# Peroxisomal biogenesis factor 3 (PEX3) in Chlorocebus sabaeus [A0A0D9RWY5]

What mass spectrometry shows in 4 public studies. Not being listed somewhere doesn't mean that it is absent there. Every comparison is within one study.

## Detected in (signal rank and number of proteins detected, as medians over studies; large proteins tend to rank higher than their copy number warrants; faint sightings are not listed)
• Vero E6 cells: #1800 of 5100 (2 studies, 1800 to 1900)
• Vero E6 cells (Chlorocebus sabaeus with Severe acute respiratory syndrome coronavirus 2): #2000 of 4400 (3 studies, 1800 to 2400)
• COS-7 cells: #5200 of 7900 (1 study)